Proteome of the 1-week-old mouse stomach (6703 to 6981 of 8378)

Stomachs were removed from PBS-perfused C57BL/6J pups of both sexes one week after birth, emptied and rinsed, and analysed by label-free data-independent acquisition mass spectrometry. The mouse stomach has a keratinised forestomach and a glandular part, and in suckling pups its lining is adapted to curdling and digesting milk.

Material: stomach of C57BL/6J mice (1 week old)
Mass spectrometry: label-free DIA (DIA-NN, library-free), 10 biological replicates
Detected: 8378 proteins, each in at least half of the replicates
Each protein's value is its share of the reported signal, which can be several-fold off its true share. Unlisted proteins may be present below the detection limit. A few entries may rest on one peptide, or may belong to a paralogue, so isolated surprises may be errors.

6703. Gba2 (Non-lysosomal glucosylceramidase): 4.4 ppm
6704. Nfxl1 (Nuclear transcription factor, X-box-binding-like 1): 4.4 ppm
6705. Dicer1 (Endoribonuclease Dicer): 4.4 ppm
6706. Kin (DNA/RNA-binding protein KIN17): 4.4 ppm
6707. Sfxn5 (Sideroflexin-5): 4.4 ppm
6708. Cacna1a (Voltage-dependent P/Q-type calcium channel subunit alpha-1A): 4.4 ppm, found in 8 of 10
6709. Nubpl (Iron-sulfur cluster transfer protein NUBPL): 4.4 ppm, found in 9 of 10
6710. Gtf2h2 (General transcription factor IIH subunit 2): 4.4 ppm
6711. Mapkapk3 (MAP kinase-activated protein kinase 3): 4.4 ppm
6712. Celsr3 (Cadherin EGF LAG seven-pass G-type receptor 3): 4.4 ppm, found in 5 of 10
6713. Mndal (Myeloid cell nuclear differentiation antigen-like protein): 4.4 ppm
6714. Itgb2 (Integrin beta-2): 4.4 ppm
6715. Med29 (Mediator of RNA polymerase II transcription subunit 29): 4.4 ppm
6716. Casp9 (Caspase-9): 4.4 ppm
6717. Trim21 (E3 ubiquitin-protein ligase TRIM21): 4.4 ppm
6718. Daxx (Death domain-associated protein 6): 4.4 ppm
6719. Pou2f1 (POU domain, class 2, transcription factor 1): 4.4 ppm
6720. Srcin1 (SRC kinase signaling inhibitor 1): 4.4 ppm
6721. Robo1 (Roundabout homolog 1): 4.4 ppm
6722. Ephx3 (Epoxide hydrolase 3): 4.4 ppm, found in 6 of 10
6723. Myo7b (Unconventional myosin-VIIb): 4.4 ppm, found in 6 of 10
6724. Ppp2r3a (3222402P14Rik protein): 4.4 ppm
6725. Nrk (Nik-related protein kinase): 4.4 ppm
6726. Vps39 (Vam6/Vps39-like protein): 4.4 ppm
6727. Sppl2a (Signal peptide peptidase-like 2A): 4.4 ppm
6728. Plxnd1 (Plexin-D1): 4.4 ppm
6729. Dck (Deoxycytidine kinase): 4.4 ppm
6730. Smpdl3b (Acid sphingomyelinase-like phosphodiesterase 3b): 4.4 ppm
6731. Nagpa (N-acetylglucosamine-1-phosphodiester alpha-N-acetylglucosaminidase): 4.4 ppm
6732. Agap3 (Arf-GAP with GTPase, ANK repeat and PH domain-containing protein 3): 4.4 ppm
6733. Fgd3 (FYVE, RhoGEF and PH domain-containing protein 3): 4.4 ppm, found in 5 of 10
6734. Tmem176b (Transmembrane protein 176B): 4.4 ppm
6735. Gins3 (DNA replication complex GINS protein PSF3): 4.4 ppm
6736. Tbc1d4 (TBC1 domain family member 4): 4.4 ppm
6737. Galnt18 (Polypeptide N-acetylgalactosaminyltransferase 18): 4.4 ppm, found in 9 of 10
6738. Cnot8 (CCR4-NOT transcription complex subunit 8): 4.4 ppm, found in 9 of 10
6739. Adcy6 (Adenylate cyclase type 6): 4.4 ppm
6740. Wdr74 (WD repeat-containing protein 74): 4.4 ppm
6741. Vnn1 (Pantetheinase): 4.4 ppm, found in 9 of 10
6742. Ighv1-42 (Immunoglobulin heavy variable V1-42): 4.4 ppm
6743. Mib1 (E3 ubiquitin-protein ligase MIB1): 4.4 ppm, found in 8 of 10
6744. Tdrd7 (Tudor domain-containing protein 7): 4.4 ppm
6745. Dync2h1 (Cytoplasmic dynein 2 heavy chain 1): 4.4 ppm
6746. Rap1gap2 (Rap1 GTPase-activating protein 2): 4.4 ppm
6747. C1ra (Complement C1r-A subcomponent): 4.4 ppm
6748. Ddhd2 (Triacylglycerol hydrolase DDHD2): 4.4 ppm
6749. Mrpl57 (Large ribosomal subunit protein mL63): 4.4 ppm
6750. Fads2b (Fatty acid desaturase 2-like protein FADS2B): 4.4 ppm
6751. Ncoa2 (Nuclear receptor coactivator 2): 4.4 ppm
6752. Aph1a (Gamma-secretase subunit APH-1A): 4.4 ppm, found in 7 of 10
6753. Tulp3 (Tubby-related protein 3): 4.4 ppm
6754. Ccdc127 (Coiled-coil domain-containing protein 127): 4.4 ppm
6755. Igkv4-57 (Immunoglobulin kappa variable 4-57): 4.3 ppm
6756. Reps2 (RalBP1-associated Eps domain-containing protein 2): 4.3 ppm
6757. B3galt6 (Beta-1,3-galactosyltransferase 6): 4.3 ppm
6758. Shisa4 (Protein shisa-4): 4.3 ppm, found in 8 of 10
6759. Pars2 (Probable proline--tRNA ligase, mitochondrial): 4.3 ppm, found in 8 of 10
6760. Flrt2 (Leucine-rich repeat transmembrane protein FLRT2): 4.3 ppm
6761. Cuedc2 (CUE domain-containing protein 2): 4.3 ppm
6762. Faim (Fas apoptotic inhibitory molecule 1): 4.3 ppm, found in 8 of 10
6763. Dcaf11 (DDB1- and CUL4-associated factor 11): 4.3 ppm
6764. Med22 (Mediator of RNA polymerase II transcription subunit 22): 4.3 ppm
6765. Plcb1 (1-phosphatidylinositol 4,5-bisphosphate phosphodiesterase beta-1): 4.3 ppm
6766. Dolk (Dolichol kinase): 4.3 ppm
6767. Hsd17b6 (17-beta-hydroxysteroid dehydrogenase type 6): 4.3 ppm, found in 9 of 10
6768. Q8K039 (Uncharacterized protein KIAA1143 homolog): 4.3 ppm, found in 7 of 10
6769. Proser1 (Proline and serine-rich protein 1): 4.3 ppm
6770. Pan3 (PAN2-PAN3 deadenylation complex subunit Pan3): 4.3 ppm
6771. Cenpc (Centromere protein C): 4.3 ppm, found in 8 of 10
6772. Psmg4 (Proteasome assembly chaperone 4): 4.3 ppm
6773. Gas1 (Growth arrest-specific protein 1): 4.3 ppm
6774. Kiaa2013 (Uncharacterized protein KIAA2013): 4.3 ppm, found in 8 of 10
6775. Agap1 (Arf-GAP with GTPase, ANK repeat and PH domain-containing protein 1): 4.3 ppm
6776. Limk2 (LIM domain kinase 2): 4.3 ppm, found in 8 of 10
6777. Znf346 (Zinc finger protein 346): 4.3 ppm, found in 9 of 10
6778. Med25 (Mediator of RNA polymerase II transcription subunit 25): 4.3 ppm
6779. Lipk (Lipase member K): 4.3 ppm
6780. Tmem50b (Transmembrane protein 50B): 4.3 ppm, found in 7 of 10
6781. Rexo4 (RNA exonuclease 4): 4.3 ppm, found in 9 of 10
6782. Chi3l1 (Chitinase-3-like protein 1): 4.3 ppm, found in 7 of 10
6783. Mrpl33 (Large ribosomal subunit protein bL33m): 4.3 ppm
6784. Aff1 (AF4/FMR2 family member 1): 4.3 ppm, found in 5 of 10
6785. Sel1l3 (Protein sel-1 homolog 3): 4.3 ppm, found in 9 of 10
6786. Brd7 (Bromodomain-containing protein 7): 4.3 ppm
6787. Ptpn21 (Tyrosine-protein phosphatase non-receptor type 21): 4.3 ppm
6788. Igfals (Insulin-like growth factor-binding protein complex acid labile subunit): 4.3 ppm
6789. Abt1 (Activator of basal transcription 1): 4.3 ppm, found in 8 of 10
6790. Trmt61a (tRNA (adenine(58)-N(1))-methyltransferase catalytic subunit TRMT61A): 4.3 ppm
6791. Snx21 (Sorting nexin-21): 4.3 ppm
6792. Jcad (Junctional cadherin 5-associated protein): 4.3 ppm
6793. Helz2 (3'-5' exoribonuclease HELZ2): 4.3 ppm, found in 9 of 10
6794. Acnat1 (Acyl-coenzyme A amino acid N-acyltransferase 1): 4.3 ppm
6795. Esf1 (ESF1 homolog): 4.3 ppm
6796. Cfap36 (Cilia- and flagella-associated protein 36): 4.3 ppm
6797. Rbm33 (RNA-binding protein 33): 4.2 ppm
6798. Spns1 (Protein spinster homolog 1): 4.2 ppm
6799. Fam174b (Membrane protein FAM174B): 4.2 ppm, found in 8 of 10
6800. Padi2 (Protein-arginine deiminase type-2): 4.2 ppm, found in 8 of 10
6801. Hirip3 (HIRA-interacting protein 3): 4.2 ppm, found in 9 of 10
6802. Gpr180 (Integral membrane protein GPR180): 4.2 ppm
6803. Fbxo43 (F-box only protein 43): 4.2 ppm, found in 8 of 10
6804. Tefm (Transcription elongation factor, mitochondrial): 4.2 ppm
6805. Arhgap28 (Rho GTPase-activating protein 28): 4.2 ppm, found in 9 of 10
6806. Dda1 (DET1- and DDB1-associated protein 1): 4.2 ppm
6807. Mtx3 (Metaxin): 4.2 ppm
6808. Xiap (E3 ubiquitin-protein ligase XIAP): 4.2 ppm
6809. Dhx35 (RNA helicase): 4.2 ppm
6810. Skap2 (Src kinase-associated phosphoprotein 2): 4.2 ppm
6811. Mettl2 (tRNA N(3)-cytidine methyltransferase METTL2): 4.2 ppm
6812. Itgam (Integrin alpha-M): 4.2 ppm, found in 7 of 10
6813. Mrps12 (Small ribosomal subunit protein uS12m): 4.2 ppm, found in 5 of 10
6814. Nsd3 (Histone-lysine N-methyltransferase NSD3): 4.2 ppm
6815. Mtg1 (Mitochondrial ribosome-associated GTPase 1): 4.2 ppm
6816. Pgap3 (GPI-specific phospholipase A2-like PGAP3): 4.2 ppm
6817. Pcmtd2 (Protein-L-isoaspartate O-methyltransferase domain-containing protein 2): 4.2 ppm
6818. Ankib1 (Ankyrin repeat and IBR domain-containing protein 1): 4.2 ppm
6819. Mcl1 (Induced myeloid leukemia cell differentiation protein Mcl-1 homolog): 4.2 ppm
6820. Polr3c (DNA-directed RNA polymerase III subunit RPC3): 4.2 ppm
6821. Tmem126b (Complex I assembly factor TMEM126B, mitochondrial): 4.2 ppm, found in 8 of 10
6822. Rxrb (Retinoic acid receptor RXR-beta): 4.2 ppm
6823. Ccnt1 (Cyclin-T1): 4.2 ppm, found in 7 of 10
6824. Gfra1 (GDNF family receptor alpha-1): 4.2 ppm
6825. Ipo13 (Importin-13): 4.2 ppm
6826. Nckipsd (NCK-interacting protein with SH3 domain): 4.2 ppm
6827. Ftsj1 (tRNA (cytidine(32)/guanosine(34)-2'-O)-methyltransferase): 4.2 ppm
6828. Sipa1l3 (Signal-induced proliferation-associated 1-like protein 3): 4.2 ppm
6829. Smyd2 (N-lysine methyltransferase SMYD2): 4.2 ppm
6830. Sp3 (Transcription factor Sp3): 4.2 ppm, found in 8 of 10
6831. Vsig10 (V-set and immunoglobulin domain-containing protein 10): 4.2 ppm
6832. Nipal4 (Magnesium transporter NIPA4): 4.2 ppm
6833. Smim12 (Small integral membrane protein 12): 4.2 ppm, found in 8 of 10
6834. Galnt17 (Polypeptide N-acetylgalactosaminyltransferase 17): 4.2 ppm, found in 9 of 10
6835. Rbm15b (Putative RNA-binding protein 15B): 4.2 ppm
6836. Nsmce2 (E3 SUMO-protein ligase NSE2): 4.2 ppm
6837. Plekha2 (Pleckstrin homology domain-containing family A member 2): 4.2 ppm
6838. Kcp (Kielin/chordin-like protein): 4.2 ppm, found in 7 of 10
6839. Recql (ATP-dependent DNA helicase Q1): 4.2 ppm
6840. Slc30a5 (Proton-coupled zinc antiporter SLC30A5): 4.2 ppm, found in 7 of 10
6841. Smurf2 (E3 ubiquitin-protein ligase SMURF2): 4.2 ppm, found in 9 of 10
6842. Pop5 (Ribonuclease P/MRP protein subunit POP5): 4.2 ppm
6843. Tmppe (Transmembrane protein with metallophosphoesterase domain): 4.2 ppm
6844. Grb7 (Growth factor receptor-bound protein 7): 4.1 ppm
6845. Fbxo21 (F-box only protein 21): 4.1 ppm
6846. Or4c102 (Olfactory receptor): 4.1 ppm, found in 9 of 10
6847. Sbf2 (Myotubularin-related protein 13): 4.1 ppm, found in 9 of 10
6848. Tnn (Tenascin-N): 4.1 ppm, found in 9 of 10
6849. Itpr2 (Inositol 1,4,5-trisphosphate-gated calcium channel ITPR2): 4.1 ppm
6850. Them6 (Protein THEM6): 4.1 ppm
6851. Kctd17 (Potassium channel tetramerisation domain-containing 17): 4.1 ppm
6852. Ankrd44 (Serine/threonine-protein phosphatase 6 regulatory ankyrin repeat subunit B): 4.1 ppm
6853. Rab3il1 (Guanine nucleotide exchange factor for Rab-3A): 4.1 ppm
6854. Fcgr3 (Low affinity immunoglobulin gamma Fc region receptor III): 4.1 ppm
6855. Syde1 (Rho GTPase-activating protein SYDE1): 4.1 ppm
6856. Fam151b (Protein FAM151B): 4.1 ppm
6857. Mtmr10 (Myotubularin-related protein 10): 4.1 ppm
6858. Urgcp (Up-regulator of cell proliferation): 4.1 ppm
6859. Polr1d (DNA-directed RNA polymerases I and III subunit RPAC2): 4.1 ppm
6860. Lrch4 (Leucine-rich repeat and calponin homology domain-containing protein 4): 4.1 ppm
6861. Rac3 (Ras-related C3 botulinum toxin substrate 3): 4.1 ppm, found in 6 of 10
6862. Alg1 (Chitobiosyldiphosphodolichol beta-mannosyltransferase): 4.1 ppm
6863. Naa80 (N-alpha-acetyltransferase 80): 4.1 ppm, found in 8 of 10
6864. Lratd2 (LRAT domain-containing 1): 4.1 ppm
6865. Ireb2 (Iron-responsive element-binding protein 2): 4.1 ppm, found in 9 of 10
6866. Arhgap31 (Rho GTPase-activating protein 31): 4.1 ppm, found in 9 of 10
6867. Or6n2 (Olfactory receptor): 4.1 ppm, found in 9 of 10
6868. Cmss1 (Protein CMSS1): 4.1 ppm
6869. Bcr (Breakpoint cluster region protein): 4.1 ppm
6870. Casc3 (Protein CASC3): 4.1 ppm, found in 8 of 10
6871. Chchd1 (Small ribosomal subunit protein mS37): 4.1 ppm, found in 9 of 10
6872. Klhl9 (Kelch-like protein 9): 4.1 ppm, found in 9 of 10
6873. Mastl (Serine/threonine-protein kinase greatwall): 4.1 ppm
6874. Mex3c (RNA-binding E3 ubiquitin-protein ligase MEX3C): 4.1 ppm, found in 8 of 10
6875. Mideas (Mitotic deacetylase-associated SANT domain protein): 4.1 ppm
6876. Shfl (Shiftless antiviral inhibitor of ribosomal frameshifting protein homolog): 4.1 ppm
6877. Fkbp1b (Peptidyl-prolyl cis-trans isomerase FKBP1B): 4.1 ppm, found in 9 of 10
6878. Ccdc97 (Coiled-coil domain-containing protein 97): 4.1 ppm
6879. Atxn1l (Ataxin-1-like): 4 ppm, found in 9 of 10
6880. Bcat1 (Branched-chain-amino-acid aminotransferase, cytosolic): 4 ppm, found in 8 of 10
6881. Bok (Bcl-2-related ovarian killer protein): 4 ppm
6882. Taok2 (Serine/threonine-protein kinase TAO2): 4 ppm
6883. Smg6 (Telomerase-binding protein EST1A): 4 ppm
6884. Pop7 (Ribonuclease P protein subunit p20): 4 ppm
6885. Rbck1 (RanBP-type and C3HC4-type zinc finger-containing protein 1): 4 ppm, found in 7 of 10
6886. Wdr55 (WD repeat-containing protein 55): 4 ppm
6887. Med27 (Mediator of RNA polymerase II transcription subunit 27): 4 ppm, found in 8 of 10
6888. Atf7ip (Activating transcription factor 7-interacting protein 1): 4 ppm
6889. Eif1ad (Probable RNA-binding protein EIF1AD): 4 ppm, found in 6 of 10
6890. Eri1 (3'-5' exoribonuclease 1): 4 ppm
6891. Glb1l (Beta-galactosidase-1-like protein): 4 ppm, found in 9 of 10
6892. Lgals8 (Galectin-8): 4 ppm
6893. Icmt (Protein-S-isoprenylcysteine O-methyltransferase): 4 ppm
6894. Dph5 (Diphthine methyl ester synthase): 4 ppm
6895. Adtrp (Androgen-dependent TFPI-regulating protein): 4 ppm, found in 5 of 10
6896. Pde4dip (Myomegalin): 4 ppm
6897. Irak1 (Interleukin-1 receptor-associated kinase 1): 4 ppm
6898. Klb (Beta-klotho): 4 ppm, found in 7 of 10
6899. Peak1 (Inactive tyrosine-protein kinase PEAK1): 4 ppm
6900. Uba7 (Ubiquitin-like modifier-activating enzyme 7): 4 ppm
6901. Bin3 (Bridging integrator 3): 4 ppm, found in 7 of 10
6902. Spty2d1 (Protein SPT2 homolog): 4 ppm
6903. Otud7b (OTU domain-containing protein 7B): 4 ppm, found in 7 of 10
6904. Foxa1/Foxa3 (Hepatocyte nuclear factor 3-alpha): 4 ppm
6905. Gla (Alpha-galactosidase A): 4 ppm, found in 8 of 10
6906. Ercc2 (General transcription and DNA repair factor IIH helicase subunit XPD): 4 ppm
6907. Icoslg (ICOS ligand): 4 ppm
6908. Impact (Protein IMPACT): 4 ppm
6909. Tlcd1 (TLC domain-containing protein 1): 4 ppm, found in 6 of 10
6910. Zmym2 (Zinc finger MYM-type protein 2): 4 ppm
6911. F12 (Coagulation factor XII): 4 ppm
6912. F8a1 (40-kDa huntingtin-associated protein): 4 ppm
6913. Polr1b (DNA-directed RNA polymerase I subunit RPA2): 4 ppm, found in 8 of 10
6914. Gnl2 (Nucleolar GTP-binding protein 2): 4 ppm
6915. Igdcc4 (Immunoglobulin superfamily DCC subclass member 4): 4 ppm, found in 9 of 10
6916. Arfrp1 (ADP-ribosylation factor-related protein 1): 4 ppm
6917. Ndst1 (Bifunctional heparan sulfate N-deacetylase/N-sulfotransferase 1): 4 ppm, found in 9 of 10
6918. Bhlha15 (Class A basic helix-loop-helix protein 15): 4 ppm, found in 8 of 10
6919. Usf2 (Upstream stimulatory factor 2): 4 ppm, found in 5 of 10
6920. Mtatp6 (ATP synthase F(0) complex subunit a): 4 ppm, found in 6 of 10
6921. Mansc1 (MANSC domain-containing protein 1): 4 ppm
6922. Cdca8 (Borealin): 3.9 ppm, found in 8 of 10
6923. Slc12a5 (Solute carrier family 12 member 5): 3.9 ppm, found in 5 of 10
6924. Abca3 (Phospholipid-transporting ATPase ABCA3): 3.9 ppm, found in 9 of 10
6925. Tmem9 (Proton-transporting V-type ATPase complex assembly regulator TMEM9): 3.9 ppm
6926. Wdr75 (WD repeat-containing protein 75): 3.9 ppm
6927. Cdcp1 (CUB domain-containing protein 1): 3.9 ppm
6928. Rint1 (RAD50-interacting protein 1): 3.9 ppm
6929. Gfra2 (GDNF family receptor alpha-2): 3.9 ppm
6930. Ston2 (Stonin-2): 3.9 ppm
6931. Camkk2 (Calcium/calmodulin-dependent protein kinase kinase 2): 3.9 ppm
6932. Foxred1 (FAD-dependent oxidoreductase domain-containing protein 1): 3.9 ppm
6933. Igkv3-7 (Immunoglobulin kappa variable 3-7): 3.9 ppm
6934. Grm1 (Metabotropic glutamate receptor 1): 3.9 ppm, found in 5 of 10
6935. Homer2 (Homer protein homolog 2): 3.9 ppm
6936. Racgap1 (Rac GTPase-activating protein 1): 3.9 ppm, found in 8 of 10
6937. Riok2 (Serine/threonine-protein kinase RIO2): 3.9 ppm, found in 9 of 10
6938. Nudt8 (Mitochondrial coenzyme A diphosphatase NUDT8): 3.9 ppm
6939. Nav1 (Neuron navigator 1): 3.9 ppm
6940. Pias1 (E3 SUMO-protein ligase PIAS1): 3.9 ppm
6941. Pno1 (RNA-binding protein PNO1): 3.9 ppm
6942. Chrna4 (Neuronal acetylcholine receptor subunit alpha-4): 3.9 ppm, found in 5 of 10
6943. Orc3 (Origin recognition complex subunit 3): 3.9 ppm, found in 9 of 10
6944. Bbx (HMG box transcription factor BBX): 3.9 ppm, found in 7 of 10
6945. Heatr6 (HEAT repeat-containing protein 6): 3.9 ppm
6946. Loxl2 (Lysyl oxidase homolog 2): 3.9 ppm
6947. Klhdc2 (Kelch domain-containing protein 2): 3.9 ppm
6948. Mtfr1 (Mitochondrial fission regulator 1): 3.9 ppm, found in 7 of 10
6949. Slc7a6os (Probable RNA polymerase II nuclear localization protein SLC7A6OS): 3.9 ppm
6950. Gnl3l (Guanine nucleotide-binding protein-like 3-like protein): 3.9 ppm, found in 8 of 10
6951. Kdm5c (Lysine-specific demethylase 5C): 3.9 ppm
6952. Trappc6a (Trafficking protein particle complex subunit 6A): 3.9 ppm
6953. Dock2 (Dedicator of cytokinesis protein 2): 3.9 ppm, found in 9 of 10
6954. Hnf1a (Hepatocyte nuclear factor 1-alpha): 3.9 ppm, found in 5 of 10
6955. Suz12 (Polycomb protein Suz12): 3.9 ppm
6956. Gm55359 (Complex1_LYR_dom domain-containing protein): 3.9 ppm, found in 7 of 10
6957. Rft1 (Man(5)GlcNAc(2)-PP-dolichol translocation protein RFT1): 3.9 ppm, found in 9 of 10
6958. Ror1 (Inactive tyrosine-protein kinase transmembrane receptor ROR1): 3.9 ppm
6959. Fgd4 (FYVE, RhoGEF and PH domain-containing protein 4): 3.9 ppm
6960. Tmem209 (Transmembrane protein 209): 3.8 ppm, found in 9 of 10
6961. Scyl3 (Protein-associating with the carboxyl-terminal domain of ezrin): 3.8 ppm
6962. Heph (Hephaestin): 3.8 ppm
6963. Phf24 (PHD finger protein 24): 3.8 ppm
6964. Met (Hepatocyte growth factor receptor): 3.8 ppm
6965. Rftn1 (Raftlin): 3.8 ppm
6966. Yeats4 (YEATS domain-containing protein 4): 3.8 ppm, found in 7 of 10
6967. C1qb (Complement C1q subcomponent subunit B): 3.8 ppm
6968. Dpagt1 (UDP-N-acetylglucosamine--dolichyl-phosphate N-acetylglucosaminephosphotransferase): 3.8 ppm, found in 9 of 10
6969. Amz2 (Archaemetzincin-2): 3.8 ppm, found in 9 of 10
6970. Rab3ip (Rab-3A-interacting protein): 3.8 ppm, found in 9 of 10
6971. Sh3d19 (SH3 domain-containing protein 19): 3.8 ppm
6972. Srd5a3 (Polyprenal reductase): 3.8 ppm
6973. Diaph3 (Protein diaphanous homolog 3): 3.8 ppm
6974. Ddx54 (ATP-dependent RNA helicase DDX54): 3.8 ppm, found in 8 of 10
6975. Sumf1 (Formylglycine-generating enzyme): 3.8 ppm
6976. Ttc27 (Tetratricopeptide repeat protein 27): 3.8 ppm
6977. Vamp4 (Vesicle-associated membrane protein 4): 3.8 ppm
6978. Sigirr (Single Ig IL-1-related receptor): 3.8 ppm, found in 9 of 10
6979. Madd (MAP kinase-activating death domain protein): 3.8 ppm
6980. Efhc2 (EF-hand domain-containing family member C2): 3.8 ppm
6981. Abcc4 (ATP-binding cassette sub-family C member 4): 3.8 ppm